## Sus scrofa GRIP1 Glutamate receptor interacting protein 1 [A0A5G2QXX1]

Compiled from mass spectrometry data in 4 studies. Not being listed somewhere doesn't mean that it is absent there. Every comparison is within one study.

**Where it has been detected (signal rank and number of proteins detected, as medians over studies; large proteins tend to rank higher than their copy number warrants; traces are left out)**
granulosa cells | rank 2300 of 4300 (1 study)
cerebral cortex | rank 2800 of 4600 (1 study)
anterior pituitary cells | rank 4200 of 6400 (1 study)
pancreas | rank 4800 of 6900 (1 study)